# VIT_07s0031g01740, ATP synthase 24 kDa subunit, mitochondrial in Vitis vinifera

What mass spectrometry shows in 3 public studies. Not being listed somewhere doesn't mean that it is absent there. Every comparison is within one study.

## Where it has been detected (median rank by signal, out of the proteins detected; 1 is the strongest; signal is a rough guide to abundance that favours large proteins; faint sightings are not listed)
• leaf petiole [#72 of 3900 (1 study)]
• leaf petiole (Vitis vinifera with Grapevine red blotch virus) [#85 of 4000 (1 study)]
• berry skin (Vitis vinifera with Vitis labrusca) [#68 of 820 (1 study)]
• berry skin (Vitis vinifera with Vitis berlandieri with Vitis riparia) [#180 of 1000 (1 study)]
• berry skin [#220 of 1000 (1 study)]
• leaf [#510 of 2900 (1 study)]
• leaf (Vitis vinifera with Grapevine red blotch virus) [#590 of 3000 (1 study)]
• berry mesocarp [#670 of 1400 (1 study)]